# Danio rerio dclk2a Serine/threonine-protein kinase DCLK2 [A2A121]

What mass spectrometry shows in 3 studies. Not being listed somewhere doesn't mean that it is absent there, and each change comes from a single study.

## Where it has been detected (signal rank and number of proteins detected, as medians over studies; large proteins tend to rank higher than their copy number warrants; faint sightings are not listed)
ventricle | #1300 of 5000 (1 study)
atrium | #1500 of 5300 (1 study)
PAC2 cells | #1700 of 6400 (1 study)
eye | #1900 of 2700 (1 study)

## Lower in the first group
day 14 (stationary phase) vs day 8 (exponential phase), in zebrafish PAC2 embryonic cell line cultured cells: 1.6x (n=4)
day 28 (late stationary phase) vs day 4 (early exponential phase), in zebrafish PAC2 embryonic cell line cultured cells: 1.9x (n=3)
day 18 (early stationary phase) vs day 7 (mid-exponential phase), in zebrafish PAC2 embryonic cell line cultured cells: 1.6x (n=3)